# Xenopus tropicalis dbnl (drebrin-like protein isoform X2)

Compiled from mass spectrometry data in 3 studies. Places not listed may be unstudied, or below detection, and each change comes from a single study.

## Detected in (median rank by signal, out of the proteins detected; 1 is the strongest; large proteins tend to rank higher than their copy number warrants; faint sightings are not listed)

• stratum corneum [#190 of 290 (1 study)]
• embryo [#790 of 1900 (1 study)]
• back skin [#1000 of 2100 (1 study)]
• toe tip [#1200 of 2300 (1 study)]
• toe tip with claw [#1300 of 2100 (1 study)]